# Mus musculus 14-3-3 protein gamma (Ywhag) (entries 1 to 202 of 608)

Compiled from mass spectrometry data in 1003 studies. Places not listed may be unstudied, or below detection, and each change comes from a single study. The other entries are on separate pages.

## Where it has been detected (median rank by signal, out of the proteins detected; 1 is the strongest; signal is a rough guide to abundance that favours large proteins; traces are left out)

- midbrain	#13 of 5100 (1 study)
- cultured hippocampal neurons	#21 of 4400 (1 study)
- visceral adipose tissue	#26 of 6300 (2 studies, 15 to 37)
- intestinal crypt (Paneth cell-enriched)	#11 of 1000 (1 study)
- subcutaneous adipose tissue	#28 of 6200 (2 studies, 21 to 35)
- forebrain excitatory neurons	#25 of 4700 (1 study)
- gonadal adipose tissue	#33 of 6400 (1 study)
- peripheral nerve	#23 of 2900 (1 study)
- cortico-hippocampal neurons	#29 of 3800 (1 study)
- dorsal root ganglion	#42 of 7900 (3 studies, 25 to 100)
- brainstem	#34 of 5000 (2 studies, 34 to 35)
- dentate gyrus granule cell layer	#31 of 3700 (1 study)
- frontal cortex	#33 of 4200 (3 studies, 8 to 39)
- olfactory bulb	#34 of 3600 (3 studies, 14 to 79)
- late 2-cell embryo	#42 of 5200 (2 studies, 38 to 47)
- kidney glomerulus	#56 of 8800 (1 study)
- late 1-cell embryo	#44 of 5200 (2 studies, 43 to 44)
- hippocampal CA pyramidal cell layer	#38 of 3800 (1 study)
- motor cortex	#30 of 2100 (1 study)
- striatum	#46 of 4700 (11 studies, middle half 30 to 62)
- sciatic nerve	#53 of 5500 (6 studies, 36 to 140)
- hippocampal neurons	#64 of 7300 (2 studies, 46 to 83)
- hippocampal graft (Homo sapiens with Mus musculus)	#66 of 7600 (1 study)
- primary neurons	#54 of 5000 (2 studies, 28 to 81)
- MII oocytes	#50 of 3800 (4 studies, 34 to 100)
- inhibitory forebrain neurons	#51 of 3800 (1 study)
- circle of Willis	#53 of 4000 (1 study)
- spinal cord	#48 of 3300 (6 studies, 10 to 110)
- cortical cultures (Mus musculus with Human alphaherpesvirus 1)	#54 of 4100 (1 study)
- morula	#42 of 2400 (4 studies, 30 to 54)
- cortical neurons	#60 of 4900 (9 studies, middle half 53 to 81)
- hippocampus	#58 of 4000 (48 studies, middle half 37 to 110)
- cerebellum	#55 of 3600 (11 studies, middle half 37 to 66)
- subcutaneous white adipose tissue	#72 of 6100 (3 studies, 35 to 86)
- metaphase II oocytes	#39 of 1600 (1 study)
- 8-cell embryo	#42 of 1900 (4 studies, 36 to 140)
- medial prefrontal cortex	#48 of 2400 (1 study)
- cortex	#50 of 2500 (5 studies, 42 to 120)
- oocytes	#48 of 2000 (8 studies, middle half 33 to 74)
- 4-cell embryo	#44 of 1700 (4 studies, 33 to 110)
- epididymal white adipose tissue	#75 of 4800 (5 studies, 32 to 380)
- hypothalamus	#66 of 3600 (8 studies, middle half 40 to 89)
- cortical neurons (Mus musculus with West Nile virus)	#78 of 4800 (1 study)
- Neuro-2a cells	#86 of 5200 (4 studies, 46 to 220)
- CGR8 cells	#93 of 6000 (1 study)
- astrocytes	#100 of 6800 (2 studies, 89 to 110)
- spinal cord macrophages	#110 of 8400 (1 study)
- germinal vesicle oocytes	#76 of 3800 (2 studies, 41 to 110)
- gonadal white adipocytes	#110 of 7600 (1 study)
- brain	#83 of 4300 (47 studies, middle half 40 to 130)
- bEnd.3 cells	#94 of 5300 (2 studies, 58 to 130)
- abscess interface (Mus musculus with Staphylococcus aureus)	#60 of 2200 (1 study)
- 1-cell embryo	#58 of 2000 (2 studies, 44 to 71)
- intestinal dendritic cells	#31 of 580 (1 study)
- kidney abscess (Mus musculus with Staphylococcus aureus)	#60 of 2100 (1 study)
- intestinal smooth muscle	#41 of 960 (1 study)
- prefrontal cortex	#100 of 5600 (4 studies, 47 to 770)
- cerebral cortex	#92 of 4400 (16 studies, middle half 42 to 170)
- RAW264.7 cells (Mus musculus with Streptococcus suis)	#74 of 2800 (1 study)
- embryonic cerebral cortex	#110 of 6200 (2 studies, 79 to 140)
- immortalized bone marrow-derived macrophages	#94 of 4400 (5 studies, 53 to 130)
- macrophages	#110 of 5500 (2 studies, 27 to 190)
- mIMCD-3 cells	#100 of 5100 (2 studies, 18 to 190)
- rectus femoris muscle	#76 of 2700 (1 study)
- MutuDC cells	#120 of 6400 (1 study)
- Purkinje cells	#76 of 2600 (1 study)
- corpus callosum	#110 of 5100 (2 studies, 39 to 170)
- adipose tissue	#120 of 6500 (1 study)
- oocytes and preimplantation embryos	#78 of 2600 (1 study)
- mixed forebrain culture	#88 of 3300 (1 study)
- BMA3.1A7 cells	#120 of 5500 (1 study)
- 2-cell embryo	#68 of 1800 (2 studies, 39 to 96)
- nucleus accumbens	#68 of 1700 (4 studies, 62 to 120)
- cortical cultures	#90 of 2700 (2 studies, 60 to 120)
- intestinal villus	#56 of 1000 (1 study)
- ventral tegmental area	#100 of 3200 (1 study)
- preosteoclasts	#140 of 5600 (1 study)
- tenocytes	#140 of 6200 (1 study)
- thalamus	#130 of 5200 (2 studies, 78 to 180)
- embryo	#130 of 5400 (2 studies, 53 to 220)
- ventral mesencephalon	#71 of 1500 (1 study)
- brown adipose tissue	#120 of 3800 (12 studies, middle half 72 to 160)
- neuroblastoma tumor	#170 of 8200 (2 studies, 160 to 180)
- NSC-34 cells	#150 of 6300 (1 study)
- C2C12 myoblasts	#78 of 1700 (1 study)
- pancreatic cancer organoids	#140 of 5100 (1 study)
- activated splenocytes	#140 of 5000 (1 study)
- Hepa 1-6 cells	#160 of 6100 (2 studies, 110 to 200)
- reprogrammed hepatocytes	#120 of 3800 (1 study)
- medial forebrain bundle	#79 of 1500 (1 study)
- blastocyst	#130 of 4200 (5 studies, 55 to 190)
- podocytes	#160 of 5500 (2 studies, 94 to 220)
- pericytes	#150 of 5000 (1 study)
- cancer-associated fibroblasts	#160 of 5500 (1 study)
- C2C12 myotubes	#140 of 3700 (4 studies, 61 to 390)
- large intestine	#190 of 7300 (1 study)
- microglia	#170 of 5600 (10 studies, middle half 110 to 220)
- gastrocnemius muscle	#110 of 2300 (8 studies, middle half 91 to 140)
- calvarial osteoblasts	#160 of 4800 (1 study)
- hematopoietic progenitor cells	#190 of 6600 (1 study)
- bone marrow-derived macrophages (Mus musculus with Mycobacterium avium)	#110 of 2100 (1 study)
- pluripotent stem cells	#200 of 7000 (1 study)
- RIL-175 cells	#100 of 1900 (1 study)
- caudate putamen	#92 of 1500 (1 study)
- retina	#160 of 4400 (13 studies, middle half 100 to 350)
- extensor digitorum longus muscle	#140 of 3400 (2 studies, 130 to 160)
- Hoxb8-derived macrophages	#180 of 5100 (2 studies, 130 to 230)
- blood progenitor cells	#230 of 8300 (1 study)
- GT1-7 cells	#160 of 3700 (1 study)
- soleus muscle	#170 of 4200 (7 studies, 84 to 260)
- NIH-3T3 cells	#170 of 4300 (9 studies, middle half 150 to 250)
- muscle-tendon junction	#150 of 3400 (1 study)
- brain interstitial fluid	#59 of 510 (1 study)
- colon (Mus musculus with Citrobacter rodentium)	#180 of 4700 (1 study)
- cultured microglia	#220 of 7000 (1 study)
- MPC3 cells	#130 of 2500 (1 study)
- RAW264.7 cells	#170 of 3800 (6 studies, 45 to 360)
- suprachiasmatic nucleus	#110 of 1500 (1 study)
- cortical GFP-negative cells	#170 of 3900 (2 studies, 120 to 230)
- hepatoma cells	#260 of 8600 (1 study)
- LM3 cells	#220 of 5800 (1 study)
- diaphragm	#220 of 6100 (1 study)
- posterior presomitic mesoderm	#250 of 7400 (1 study)
- Hoxb8 progenitor cells	#200 of 4800 (1 study)
- CT26 cells	#130 of 2100 (1 study)
- lung fibroblasts	#250 of 7100 (1 study)
- orthotopic ovarian tumor	#91 of 930 (1 study)
- cardiac outflow tract	#240 of 6200 (1 study)
- MEF cells	#210 of 5100 (1 study)
- NCU10K cells	#180 of 3600 (1 study)
- peritoneal exudate cells	#210 of 4700 (1 study)
- hippocampal slice culture	#130 of 1800 (1 study)
- middle cerebral artery	#100 of 1100 (1 study)
- bone marrow-derived macrophages	#190 of 3600 (13 studies, middle half 100 to 230)
- granulosa cells	#180 of 3200 (1 study)
- pancreatic cancer cells	#270 of 7100 (1 study)
- Hoxb8-derived neutrophils	#200 of 3900 (1 study)
- humerus	#51 of 240 (1 study)
- paw skin	#270 of 6900 (2 studies, 240 to 300)
- pancreatic beta cells	#170 of 2700 (2 studies, 150 to 190)
- peritoneal macrophages	#270 of 6800 (1 study)
- neocortex	#240 of 5100 (1 study)
- muscle	#200 of 3500 (3 studies, 160 to 220)
- liver sinusoidal endothelial cells	#270 of 6500 (1 study)
- small cell lung cancer cells	#260 of 5700 (1 study)
- bone marrow inflammatory monocytes	#280 of 6700 (1 study)
- fibroblasts	#270 of 6400 (2 studies, 180 to 360)
- muscle stem cells	#260 of 5900 (2 studies, 53 to 470)
- somites	#300 of 7500 (1 study)
- immortalized macrophages	#210 of 3400 (2 studies, 20 to 400)
- anterior presomitic mesoderm	#310 of 7500 (1 study)
- embryonic stem cells	#250 of 4900 (25 studies, middle half 150 to 320)
- preCFU-E bone marrow progenitors	#240 of 4400 (1 study)
- leukemia stem cells	#280 of 6100 (2 studies, 260 to 300)
- back skin	#220 of 3600 (1 study)
- IMG microglial cells	#320 of 7700 (2 studies, 300 to 340)
- retinal progenitor cells	#250 of 4700 (1 study)
- embryonic fibroblasts	#250 of 4800 (26 studies, middle half 170 to 340)
- kidney medullary cells	#240 of 4200 (1 study)
- bone marrow-derived dendritic cells	#200 of 2900 (2 studies, 130 to 260)
- glomeruli	#370 of 9700 (1 study)
- triceps brachii muscle	#170 of 2000 (1 study)
- glomerulus	#240 of 4200 (5 studies, 44 to 720)
- gastruloids	#270 of 5000 (1 study)
- osteoclasts	#220 of 3400 (1 study)
- pancreatic islets	#280 of 5500 (7 studies, 68 to 540)
- somatosensory cortex	#61 of 250 (1 study)
- cortical projection neurons	#150 of 1400 (1 study)
- γδT17 cells	#300 of 6100 (1 study)
- Pfa1 cells	#250 of 4100 (1 study)
- preMegE bone marrow progenitors	#250 of 4200 (1 study)
- right atrium	#290 of 5500 (2 studies, 260 to 320)
- neural stem cells	#240 of 3600 (4 studies, 110 to 630)
- left atrium	#290 of 5300 (2 studies, 270 to 300)
- right ventricle	#280 of 4800 (4 studies, 240 to 300)
- Y1 cells	#230 of 3400 (1 study)
- skeletal muscle	#220 of 3000 (18 studies, middle half 150 to 330)
- natural killer cells	#270 of 4600 (2 studies)
- AML cells	#310 of 5600 (1 study)
- small intestine	#320 of 6000 (2 studies, 160 to 470)
- J774A.1 cells	#230 of 3200 (2 studies, 210 to 260)
- forepaw	#240 of 3500 (1 study)
- peritoneal mast cells	#280 of 4700 (1 study)
- thymus	#370 of 7800 (3 studies, 29 to 1800)
- left ventricle	#280 of 4600 (7 studies, 97 to 390)
- splenic red pulp macrophages	#340 of 6400 (1 study)
- cortical astrocytes	#260 of 3900 (2 studies, 120 to 400)
- head	#320 of 5800 (1 study)
- BV-2 cells	#330 of 6000 (5 studies, 71 to 3100)
- mast cells	#340 of 6600 (1 study)
- mesangial cells	#250 of 3500 (1 study)
- skin fibroblasts	#320 of 5400 (1 study)
- lung	#310 of 5000 (22 studies, middle half 170 to 580)
- gonadal white adipose tissue	#140 of 1000 (1 study)
- lens fiber cells	#210 of 2300 (1 study)
- quadriceps muscle	#250 of 3100 (3 studies, 140 to 280)
- AML12 cells	#290 of 4100 (3 studies, 270 to 340)
- 3T3-L1 adipocytes	#240 of 3000 (1 study)
- monocytic MDSCs	#200 of 1900 (1 study)
- lung adenocarcinoma cells	#340 of 5500 (1 study)
- ML-1 cells	#380 of 7000 (1 study)
- neural retina	#360 of 6200 (2 studies)